TBL16 (Protein trichome birefringence-like 16), Arabidopsis thaliana [F4K5L5]

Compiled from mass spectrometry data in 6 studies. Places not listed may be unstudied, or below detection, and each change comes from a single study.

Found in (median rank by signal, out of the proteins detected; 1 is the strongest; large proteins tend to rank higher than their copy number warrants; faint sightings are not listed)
* embryo | #540 of 1900 (1 study)
* whole plant | #3900 of 10000 (1 study)
* root | #3200 of 7100 (2 studies, 3000 to 3400)

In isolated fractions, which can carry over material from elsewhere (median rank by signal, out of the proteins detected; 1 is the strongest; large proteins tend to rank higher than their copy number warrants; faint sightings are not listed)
* root, plasma membrane | #920 of 4800 (1 study)

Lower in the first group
* seeds of Arabidopsis thaliana accession Cvi-0 | imbibed (48 h) vs after-ripened seeds, monosomal fraction | 5x (n=3)
* seeds of Arabidopsis thaliana accession Cvi-0 vs seeds of Arabidopsis thaliana accession Col-0 | Cvi-0 vs Col-0, imbibed seeds, monosomal fraction | 3.2x (n=3)
* seeds of Arabidopsis thaliana accession Cvi-0 vs seeds of Arabidopsis thaliana accession Col-0 | Cvi-0 vs Col-0, imbibed seeds, polysomal fraction | 3.2x (n=3)